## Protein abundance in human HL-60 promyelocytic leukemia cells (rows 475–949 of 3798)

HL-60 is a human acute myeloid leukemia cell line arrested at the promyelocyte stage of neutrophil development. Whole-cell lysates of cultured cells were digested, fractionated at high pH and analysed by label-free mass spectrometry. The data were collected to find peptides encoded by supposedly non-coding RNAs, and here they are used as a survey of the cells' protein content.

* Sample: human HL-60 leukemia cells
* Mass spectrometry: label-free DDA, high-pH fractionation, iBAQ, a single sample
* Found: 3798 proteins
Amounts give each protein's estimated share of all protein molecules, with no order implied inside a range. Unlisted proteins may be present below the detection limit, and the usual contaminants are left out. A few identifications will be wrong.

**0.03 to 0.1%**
symbol	name
ACOT7	Cytosolic acyl coenzyme A thioester hydrolase
APRT	Adenine phosphoribosyltransferase
CHMP4B	Charged multivesicular body protein 4b
ECH1	Delta(3,5)-Delta(2,4)-dienoyl-CoA isomerase, mitochondrial
EIF3A	Eukaryotic translation initiation factor 3 subunit A
EIF3I	Eukaryotic translation initiation factor 3 subunit I
GOT1	Aspartate aminotransferase, cytoplasmic
KHSRP	Far upstream element-binding protein 2
LAMTOR1	Ragulator complex protein LAMTOR1
LMAN2	Vesicular integral-membrane protein VIP36
LYRM7	Complex III assembly factor LYRM7
MCM4	DNA replication licensing factor MCM4
MIX23	Protein MIX23
MYDGF	Myeloid-derived growth factor
NPM1	Nucleophosmin
NUDT5	ADP-sugar pyrophosphatase
PABPC4	Polyadenylate-binding protein 4
PCMT1	Protein-L-isoaspartate(D-aspartate) O-methyltransferase
PSMB1	Proteasome subunit beta type-1
PSMB2	Proteasome subunit beta type-2
PSMD7	26S proteasome non-ATPase regulatory subunit 7
RHOG	Rho-related GTP-binding protein RhoG
RUVBL1	RuvB-like 1
SF3B3	Splicing factor 3B subunit 3
SPCS2	Signal peptidase complex subunit 2
SUPT16H	FACT complex subunit SPT16
TARDBP	TAR DNA-binding protein 43
TOMM22	Mitochondrial import receptor subunit TOM22 homolog
UQCRC2	Cytochrome b-c1 complex subunit 2, mitochondrial
USP14	Ubiquitin carboxyl-terminal hydrolase 14

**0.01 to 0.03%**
gene	protein_name
AARS1	Alanine--tRNA ligase, cytoplasmic
ABCE1	ATP-binding cassette sub-family E member 1
ABCF1	ATP-binding cassette sub-family F member 1
ACADVL	Very long-chain specific acyl-CoA dehydrogenase, mitochondrial
ACAT2	Acetyl-CoA acetyltransferase, cytosolic
ACLY	ATP-citrate synthase
ACO2	Aconitate hydratase, mitochondrial
ACP1	Low molecular weight phosphotyrosine protein phosphatase
ACTN1	Alpha-actinin-1
ACTR1A	Alpha-centractin
ADH5	Alcohol dehydrogenase class-3
ADSL	Adenylosuccinate lyase
ADSS2	Adenylosuccinate synthetase isozyme 2
AGO2	Protein argonaute-2
AIFM1	Apoptosis-inducing factor 1, mitochondrial
AIMP1	Aminoacyl tRNA synthase complex-interacting multifunctional protein 1
AIMP2	Aminoacyl tRNA synthase complex-interacting multifunctional protein 2
ALDH18A1	Delta-1-pyrroline-5-carboxylate synthase
ALDH9A1	4-trimethylaminobutyraldehyde dehydrogenase
ALDOC	Fructose-bisphosphate aldolase C
ANPEP	Aminopeptidase N
ANXA11	Annexin A11
ANXA6	Annexin A6
ANXA7	Annexin A7
APMAP	Adipocyte plasma membrane-associated protein
ARCN1	Coatomer subunit delta
ARF4	ADP-ribosylation factor 4
ARF6	ADP-ribosylation factor 6
ARHGEF1	Rho guanine nucleotide exchange factor 1
ARPC1B	Actin related protein 2/3 complex subunit 1B
ARPC5L	Actin-related protein 2/3 complex subunit 5-like protein
ATAD3A	ATPase family AAA domain-containing protein 3A
ATP6V1B2	V-type proton ATPase subunit B, brain isoform
BAG1	BAG family molecular chaperone regulator 1
BAG2	BAG family molecular chaperone regulator 2
BCAS2	Pre-mRNA-splicing factor SPF27
BID	BH3-interacting domain death agonist
BPNT1	3'(2'),5'-bisphosphate nucleotidase 1
BTF3	Transcription factor BTF3
BUB3	Mitotic checkpoint protein BUB3
BZW2	eIF5-mimic protein 1
CACYBP	Calcyclin-binding protein
CAD	Multifunctional protein CAD
CAND1	Cullin-associated NEDD8-dissociated protein 1
CAPZA2	F-actin-capping protein subunit alpha-2
CBR1	Carbonyl reductase [NADPH] 1
CCAR2	Cell cycle and apoptosis regulator protein 2
CCDC124	Coiled-coil domain-containing protein 124
CD2BP2	CD2 antigen cytoplasmic tail-binding protein 2
CD38	ADP-ribosyl cyclase/cyclic ADP-ribose hydrolase 1
CEBPE	CCAAT/enhancer-binding protein epsilon
CERS2	Ceramide synthase 2
CGGBP1	CGG triplet repeat-binding protein 1
CHORDC1	Cysteine and histidine-rich domain-containing protein 1
CIAO2B	Cytosolic iron-sulfur assembly component 2B
CIAPIN1	Anamorsin
CISD1	CDGSH iron-sulfur domain-containing protein 1
CISD2	CDGSH iron-sulfur domain-containing protein 2
CNDP2	Cytosolic non-specific dipeptidase
COG1	Conserved oligomeric Golgi complex subunit 1
COPG1	Coatomer subunit gamma-1
COPS4	COP9 signalosome complex subunit 4
COPS8	COP9 signalosome complex subunit 8
COPZ1	Coatomer subunit zeta-1
CPSF6	Cleavage and polyadenylation specificity factor subunit 6
CPT1A	Carnitine O-palmitoyltransferase 1, liver isoform
CRKL	Crk-like protein
CSDE1	Cold shock domain-containing protein E1
CSE1L	Exportin-2
CSNK2A2	Casein kinase II subunit alpha'
CSTF2	Cleavage stimulation factor subunit 2
CTBP1	C-terminal-binding protein 1
CTPS1	CTP synthase 1
CYC1	Cytochrome c1, heme protein, mitochondrial
CYRIB	CYFIP-related Rac1 interactor B
DARS1	Aspartate--tRNA ligase, cytoplasmic
DCTN2	Dynactin subunit 2
DCXR	L-xylulose reductase
DDB1	DNA damage-binding protein 1
DDX1	ATP-dependent RNA helicase DDX1
DDX21	Nucleolar RNA helicase 2
DDX39A	ATP-dependent RNA helicase DDX39A
DDX3X	ATP-dependent RNA helicase DDX3X
DDX46	Probable ATP-dependent RNA helicase DDX46
DDX56	Probable ATP-dependent RNA helicase DDX56
DDX6	Probable ATP-dependent RNA helicase DDX6
DEK	Protein DEK
DIABLO	Diablo IAP-binding mitochondrial protein
DKC1	H/ACA ribonucleoprotein complex subunit DKC1
DLAT	Dihydrolipoyllysine-residue acetyltransferase component of pyruvate dehydrogenase complex, mitochondrial
DLST	Dihydrolipoyllysine-residue succinyltransferase component of 2-oxoglutarate dehydrogenase complex, mitochondrial
DNAJA1	DnaJ homolog subfamily A member 1
DNAJA2	DnaJ homolog subfamily A member 2
DNAJB1	DnaJ homolog subfamily B member 1
DNAJB11	DnaJ homolog subfamily B member 11
DNAJC7	DnaJ homolog subfamily C member 7
DNAJC9	DnaJ homolog subfamily C member 9
DNM2	Dynamin-2
DNPEP	Aspartyl aminopeptidase
DPP3	Dipeptidyl peptidase 3
DRAP1	Dr1-associated corepressor
DYNLRB1/DYNLRB2	Dynein light chain roadblock-type 1
ECI1	Enoyl-CoA delta isomerase 1, mitochondrial
EEF1E1	Eukaryotic translation elongation factor 1 epsilon-1
EFHD2	EF-hand domain-containing protein D2
EFTUD2	116 kDa U5 small nuclear ribonucleoprotein component
EHD1	EH domain-containing protein 1
EIF2B1	Translation initiation factor eIF2B subunit alpha
EIF2S1	Eukaryotic translation initiation factor 2 subunit 1
EIF2S2	Eukaryotic translation initiation factor 2 subunit 2
EIF3D	Eukaryotic translation initiation factor 3 subunit D
EIF3F	Eukaryotic translation initiation factor 3 subunit F
EIF3G	Eukaryotic translation initiation factor 3 subunit G
EIF3L	Eukaryotic translation initiation factor 3 subunit L
EIF3M	Eukaryotic translation initiation factor 3 subunit M
EIF4B	Eukaryotic translation initiation factor 4B
EIF4G1	Eukaryotic translation initiation factor 4 gamma 1
EIF5B	Eukaryotic translation initiation factor 5B
EMD	Emerin
EMG1	Ribosomal RNA small subunit methyltransferase NEP1
EPRS1	Bifunctional glutamate/proline--tRNA ligase
ERP44	Endoplasmic reticulum resident protein 44
ESD	S-formylglutathione hydrolase
EXOSC4	Exosome complex component RRP41
EXOSC7	Exosome complex component RRP42
EXOSC8	Exosome complex component RRP43
FAF1	FAS-associated factor 1
FAM162A	Protein FAM162A
FARSA	Phenylalanine--tRNA ligase alpha subunit
FBL	rRNA 2'-O-methyltransferase fibrillarin
FBP1	Fructose-1,6-bisphosphatase 1
FEN1	Flap endonuclease 1
FH	Fumarate hydratase, mitochondrial
FIS1	Mitochondrial fission 1 protein
FKBP2	Peptidyl-prolyl cis-trans isomerase FKBP2
FKBP4	Peptidyl-prolyl cis-trans isomerase FKBP4
FKBP8	Peptidyl-prolyl cis-trans isomerase FKBP8
FXN	Frataxin, mitochondrial
G3BP1	Ras GTPase-activating protein-binding protein 1
G3BP2	Ras GTPase-activating protein-binding protein 2
G6PD	Glucose-6-phosphate 1-dehydrogenase
GABARAPL2	Gamma-aminobutyric acid receptor-associated protein-like 2
GADD45GIP1	Large ribosomal subunit protein mL64
GALK1	Galactokinase
GARS1	Glycine--tRNA ligase
GART	Trifunctional purine biosynthetic protein adenosine-3
GCLM	Glutamate--cysteine ligase regulatory subunit
GET3	ATPase GET3
GFM1	Elongation factor G, mitochondrial
GLOD4	Glyoxalase domain-containing protein 4
GLRX3	Glutaredoxin-3
GLUD1	Glutamate dehydrogenase 1, mitochondrial
GMPS	GMP synthase [glutamine-hydrolyzing]
GNL3	Guanine nucleotide-binding protein-like 3
GNPDA1/GNPDA2	Glucosamine-6-phosphate deaminase 1
GRN	Progranulin
GSN	Gelsolin
GSPT1/GSPT2	Eukaryotic peptide chain release factor GTP-binding subunit ERF3A
GSR	Glutathione reductase, mitochondrial
GSTK1	Glutathione S-transferase kappa 1
GTF2I	General transcription factor II-I
H2AC14/H2AC11/H2AJ/…	Histone H2A type 1-J
HACD3	Very-long-chain (3R)-3-hydroxyacyl-CoA dehydratase 3
HADHA	Trifunctional enzyme subunit alpha, mitochondrial
HADHB	Trifunctional enzyme subunit beta, mitochondrial
HARS1	Histidine--tRNA ligase, cytoplasmic
HINT1	Adenosine 5'-monophosphoramidase HINT1
HMGCS1	Hydroxymethylglutaryl-CoA synthase, cytoplasmic
HNRNPDL	Heterogeneous nuclear ribonucleoprotein D-like
HNRNPUL1	Heterogeneous nuclear ribonucleoprotein U-like protein 1
HNRNPUL2	Heterogeneous nuclear ribonucleoprotein U-like protein 2
HPCAL1/HPCA	Hippocalcin-like protein 1
HSD17B11	Estradiol 17-beta-dehydrogenase 11
HSD17B4	Peroxisomal multifunctional enzyme type 2
HSPA1A/HSPA1B	Heat shock 70 kDa protein 1A
HYOU1	Hypoxia up-regulated protein 1
HYPK	Huntingtin-interacting protein K
IDH3G	Isocitrate dehydrogenase [NAD] subunit gamma, mitochondrial
IMMT	MICOS complex subunit MIC60
IPO5	Importin-5
IPO7	Importin-7
IQGAP1	Ras GTPase-activating-like protein IQGAP1
ISOC1	Isochorismatase domain-containing protein 1
IST1	IST1 homolog
ISY1	Pre-mRNA-splicing factor ISY1 homolog
ITGB2	Integrin beta-2
KARS1	Lysine--tRNA ligase
KPNA2	Importin subunit alpha-1
KPNA4	Importin subunit alpha-3
KRAS	GTPase KRas
LAMTOR2	Ragulator complex protein LAMTOR2
LAP3	Cytosol aminopeptidase
LARP7	La-related protein 7
LARS1	Leucine--tRNA ligase, cytoplasmic
LASP1	LIM and SH3 domain protein 1
LEF1	Lymphoid enhancer-binding factor 1
LGALS8	Galectin
LIMS1	LIM and senescent cell antigen-like-containing domain protein 1
LMNA	Prelamin-A/C
LMNB2	Lamin-B2
LONP1	Lon protease homolog, mitochondrial
LPXN	Leupaxin
LRCH4	Leucine-rich repeat and calponin homology domain-containing protein 4
LRRC47	Leucine-rich repeat-containing protein 47
LSM12	Protein LSM12
LSM8	U6 snRNA-associated Sm-like protein LSm8
LTA4H	Leukotriene A-4 hydrolase
LYPLA1	Acyl-protein thioesterase 1
LYPLA2	Acyl-protein thioesterase 2
LYRM4	LYR motif-containing protein 4
MACROD1	ADP-ribose glycohydrolase MACROD1
MAN2B1	Lysosomal alpha-mannosidase
MANF	Mesencephalic astrocyte-derived neurotrophic factor
MAP4	Microtubule-associated protein 4
MAPRE2	Microtubule-associated protein RP/EB family member 2
MAT2A	S-adenosylmethionine synthase isoform type-2
MATR3	Matrin-3
MAZ	Myc-associated zinc finger protein
MCM2	DNA replication licensing factor MCM2
MCM3	DNA replication licensing factor MCM3
MCM6	DNA replication licensing factor MCM6
MCM7	DNA replication licensing factor MCM7
MCTS1	Malignant T-cell-amplified sequence 1
MESD	LRP chaperone MESD
METAP2	Methionine aminopeptidase 2
MLEC	Malectin
MOB1A/MOB1B	MOB kinase activator 1A
MPST	3-mercaptopyruvate sulfurtransferase
MRI1	Methylthioribose-1-phosphate isomerase
MRPL21	Large ribosomal subunit protein bL21m
MRPL22	Large ribosomal subunit protein uL22m
MRPL23	Large ribosomal subunit protein uL23m
MRPL32	Large ribosomal subunit protein bL32m
MRPL38	Large ribosomal subunit protein mL38
MRPL49	Large ribosomal subunit protein mL49
MRPS22	Small ribosomal subunit protein mS22
MRPS23	Small ribosomal subunit protein mS23
MRPS25	Small ribosomal subunit protein mS25
MRPS28	Small ribosomal subunit protein bS1m
MRTO4	mRNA turnover protein 4 homolog
MTA2	Metastasis-associated protein MTA2
MTAP	S-methyl-5'-thioadenosine phosphorylase
MTHFD1	C-1-tetrahydrofolate synthase, cytoplasmic
NAA15	N-alpha-acetyltransferase 15, NatA auxiliary subunit
NADSYN1	Glutamine-dependent NAD(+) synthetase
NAMPT	Nicotinamide phosphoribosyltransferase
NAPG	Gamma-soluble NSF attachment protein
NARS1	Asparagine--tRNA ligase, cytoplasmic
NCBP1	Nuclear cap-binding protein subunit 1
NCF1/NCF1B/NCF1C	Neutrophil cytosol factor 1
NCSTN	Nicastrin
NDUFA10	NADH dehydrogenase [ubiquinone] 1 alpha subcomplex subunit 10, mitochondrial
NDUFA13	NADH dehydrogenase [ubiquinone] 1 alpha subcomplex subunit 13
NDUFA6	NADH dehydrogenase [ubiquinone] 1 alpha subcomplex subunit 6
NDUFA9	NADH dehydrogenase [ubiquinone] 1 alpha subcomplex subunit 9, mitochondrial
NDUFS3	NADH dehydrogenase [ubiquinone] iron-sulfur protein 3, mitochondrial
NDUFV1	NADH dehydrogenase [ubiquinone] flavoprotein 1, mitochondrial
NDUFV2	NADH dehydrogenase [ubiquinone] flavoprotein 2, mitochondrial
NHERF1	Na(+)/H(+) exchange regulatory cofactor NHE-RF1
NIF3L1	NIF3-like protein 1
NIFK	MKI67 FHA domain-interacting nucleolar phosphoprotein
NIT2	Omega-amidase NIT2
NNT	NAD(P) transhydrogenase, mitochondrial
NOP10	H/ACA ribonucleoprotein complex subunit 3
NOP16	Nucleolar protein 16
NOP56	Nucleolar protein 56
NPTN	Neuroplastin
NSF	Vesicle-fusing ATPase
NSFL1C	NSFL1 cofactor p47
NSUN5	28S rRNA (cytosine-C(5))-methyltransferase
NTPCR	Cancer-related nucleoside-triphosphatase
NUDC	Nuclear migration protein nudC
NUDCD2	NudC domain-containing protein 2
NUDT21	Cleavage and polyadenylation specificity factor subunit 5
NUDT4/NUDT4B/NUDT11/…	Diphosphoinositol polyphosphate phosphohydrolase 2
NUP43	Nucleoporin Nup43
NUP50	Nuclear pore complex protein Nup50
NUP62	Nuclear pore glycoprotein p62
NUP93	Nuclear pore complex protein Nup93
OLA1	Obg-like ATPase 1
OSGEP	tRNA N6-adenosine threonylcarbamoyltransferase
OSTF1	Osteoclast-stimulating factor 1
PAK2	Serine/threonine-protein kinase PAK 2
PCLAF	PCNA-associated factor
PDAP1	28 kDa heat- and acid-stable phosphoprotein
PDCD6IP	Programmed cell death 6-interacting protein
PFKL	ATP-dependent 6-phosphofructokinase, liver type
PFKP	ATP-dependent 6-phosphofructokinase, platelet type
PGAM5	Serine/threonine-protein phosphatase PGAM5, mitochondrial
PGM2	Phosphopentomutase
PGP	Glycerol-3-phosphate phosphatase
PGRMC2	Membrane-associated progesterone receptor component 2
PHGDH	D-3-phosphoglycerate dehydrogenase
PMPCB	Mitochondrial-processing peptidase subunit beta
POMP	Proteasome maturation protein
PPIG	Peptidyl-prolyl cis-trans isomerase G
PPIL3	Peptidyl-prolyl cis-trans isomerase-like 3
PPM1G	Protein phosphatase 1G
PPP1CB	Serine/threonine-protein phosphatase PP1-beta catalytic subunit
PPP2CB/PPP2CA	Serine/threonine-protein phosphatase 2A catalytic subunit beta isoform
PPP2R1A	Serine/threonine-protein phosphatase 2A 65 kDa regulatory subunit A alpha isoform
PRKAR2A	cAMP-dependent protein kinase type II-alpha regulatory subunit
PRPF19	Pre-mRNA-processing factor 19
PRPF38A	Pre-mRNA-splicing factor 38A
PSMB7	Proteasome subunit beta type-7
PSMC2	26S proteasome regulatory subunit 7
PSMC5	26S proteasome regulatory subunit 8
PSMD11	26S proteasome non-ATPase regulatory subunit 11
PSMD13	26S proteasome non-ATPase regulatory subunit 13
PSMD14	26S proteasome non-ATPase regulatory subunit 14
PSMD2	26S proteasome non-ATPase regulatory subunit 2
PSMD3	26S proteasome non-ATPase regulatory subunit 3
PSMG3	Proteasome assembly chaperone 3
PTPA	Serine/threonine-protein phosphatase 2A activator
PTPN6	Tyrosine-protein phosphatase non-receptor type 6
PUF60	Poly(U)-binding-splicing factor PUF60
QARS1	Glutamine--tRNA ligase
QKI	KH domain-containing RNA-binding protein QKI
RAB22A	Ras-related protein Rab-22A
RAB27A	Ras-related protein Rab-27A
RAB2A	Ras-related protein Rab-2A
RAC1	Ras-related C3 botulinum toxin substrate 1
RARS1	Arginine--tRNA ligase, cytoplasmic
RAVER1	Ribonucleoprotein PTB-binding 1
RBM14	RNA-binding protein 14
RBM39	RNA-binding protein 39
RFC4	Replication factor C subunit 4
RFC5	Replication factor C subunit 5
RHEB	GTP-binding protein Rheb
RNASEH2A	Ribonuclease H2 subunit A
RNASEH2C	Ribonuclease H2 subunit C
RNASET2	Ribonuclease T2
RPA1	Replication protein A 70 kDa DNA-binding subunit
RPE	Ribulose-phosphate 3-epimerase
RPS15A	Small ribosomal subunit protein uS8
RPS19BP1	Active regulator of SIRT1
RRM1	Ribonucleoside-diphosphate reductase large subunit
RSL1D1	Ribosomal L1 domain-containing protein 1
RTCB	RNA-splicing ligase RtcB homolog
SAMM50	Sorting and assembly machinery component 50 homolog
SARS1	Serine--tRNA ligase, cytoplasmic
SASH3	SAM and SH3 domain-containing protein 3
SCAMP3	Secretory carrier-associated membrane protein 3
SCP2	Sterol carrier protein 2
SDHA	Succinate dehydrogenase [ubiquinone] flavoprotein subunit, mitochondrial
SEC13	Protein SEC13 homolog
SEC22B	Vesicle-trafficking protein SEC22b
SEC23B	Protein transport protein Sec23B
SEC61B	Protein transport protein Sec61 subunit beta
SELENOH	Selenoprotein H
SEPTIN2	Septin-2
SF3A1	Splicing factor 3A subunit 1
SF3A3	Splicing factor 3A subunit 3
SF3B2	Splicing factor 3B subunit 2
SF3B6	Splicing factor 3B subunit 6
SKAP2	Src kinase-associated phosphoprotein 2
SKIC8	Superkiller complex protein 8
SLC1A5	Neutral amino acid transporter B(0)
SLC25A1	Tricarboxylate transport protein, mitochondrial
SLC25A6	ADP/ATP translocase 3
SLC3A2	Amino acid transporter heavy chain SLC3A2
SMU1	WD40 repeat-containing protein SMU1
SNRNP200	U5 small nuclear ribonucleoprotein 200 kDa helicase
SNRNP40	U5 small nuclear ribonucleoprotein 40 kDa protein
SNRPB/SNRPN	Small nuclear ribonucleoprotein-associated proteins B and B'
SNW1	SNW domain-containing protein 1
SNX3	Sorting nexin-3
SNX8	Sorting nexin-8
SORD	Sorbitol dehydrogenase
SQOR	Sulfide:quinone oxidoreductase, mitochondrial
SQSTM1	Sequestosome-1
SRI	Sorcin
SRM	Spermidine synthase
SRP68	Signal recognition particle subunit SRP68
SRP72	Signal recognition particle subunit SRP72
SRPRA	Signal recognition particle receptor subunit alpha
SRPRB	Signal recognition particle receptor subunit beta
SRSF1	Serine/arginine-rich splicing factor 1
SRSF10/SRSF12	Serine/arginine-rich splicing factor 10
SRSF11	Serine/arginine-rich splicing factor 11
SRSF9	Serine/arginine-rich splicing factor 9
SSB	Lupus La protein
SSNA1	Microtubule nucleation factor SSNA1
STAT1	Signal transducer and activator of transcription 1-alpha/beta
STK26	Serine/threonine-protein kinase 26
STOM	Stomatin
STRAP	Serine-threonine kinase receptor-associated protein
STT3A	Dolichyl-diphosphooligosaccharide--protein glycosyltransferase subunit STT3A
STX7	Syntaxin-7
SUCLG1	Succinate--CoA ligase [ADP/GDP-forming] subunit alpha, mitochondrial
SUCLG2	Succinate--CoA ligase [GDP-forming] subunit beta, mitochondrial
SUGT1	Protein SGT1 homolog
TBCB	Tubulin-folding cofactor B
TBL2	Transducin beta-like protein 2
TCEA1	Transcription elongation factor A protein 1
TESC	Calcineurin B homologous protein 3
THOC3	THO complex subunit 3
THRAP3	Thyroid hormone receptor-associated protein 3
TIMM50	Mitochondrial import inner membrane translocase subunit TIM50
TIMM9	Mitochondrial import inner membrane translocase subunit Tim9
TM9SF3	Transmembrane 9 superfamily member 3
TMED2	Transmembrane emp24 domain-containing protein 2
TMED3	Transmembrane emp24 domain-containing protein 3
TMED9	Transmembrane emp24 domain-containing protein 9
TMEM205	Transmembrane protein 205
TMOD3	Tropomodulin-3
TOR1AIP1	Torsin-1A-interacting protein 1
TRAP1	Heat shock protein 75 kDa, mitochondrial
TRIP13	Pachytene checkpoint protein 2 homolog
TSFM	Elongation factor Ts, mitochondrial
TWF2	Twinfilin-2
TYMS	Thymidylate synthase
U2AF1	Splicing factor U2AF 35 kDa subunit
UBA2	SUMO-activating enzyme subunit 2
UBA3	NEDD8-activating enzyme E1 catalytic subunit
UBAP2L	Ubiquitin-associated protein 2-like
UBQLN4	Ubiquilin-4
UBTF	Nucleolar transcription factor 1
UBXN1	UBX domain-containing protein 1
UCHL5	Ubiquitin carboxyl-terminal hydrolase isozyme L5
UFC1	Ubiquitin-fold modifier-conjugating enzyme 1
UHRF2	E3 ubiquitin-protein ligase UHRF2
UNC13D	Protein unc-13 homolog D
UPF1	Regulator of nonsense transcripts 1
UQCRC1	Cytochrome b-c1 complex subunit 1, mitochondrial
UROD	Uroporphyrinogen decarboxylase
VCL	Vinculin
VCPIP1	Deubiquitinating protein VCPIP1
VMA12	Vacuolar ATPase assembly protein VMA12
VPS26A	Vacuolar protein sorting-associated protein 26A
VPS29	Vacuolar protein sorting-associated protein 29
WARS1	Tryptophan--tRNA ligase, cytoplasmic
WDR1	WD repeat-containing protein 1
WDR12	Ribosome biogenesis protein WDR12
XPO1	Exportin-1
XPR1	Solute carrier family 53 member 1
YARS1	Tyrosine--tRNA ligase, cytoplasmic
ZYX	Zyxin

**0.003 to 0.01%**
gene	protein
CMSS1	Protein CMSS1
DTYMK	Thymidylate kinase
HADH	Hydroxyacyl-coenzyme A dehydrogenase, mitochondrial
SNRPB2	U2 small nuclear ribonucleoprotein B''
SUN2	SUN domain-containing protein 2
UBE3D	E3 ubiquitin-protein ligase E3D
WDR5	WD repeat-containing protein 5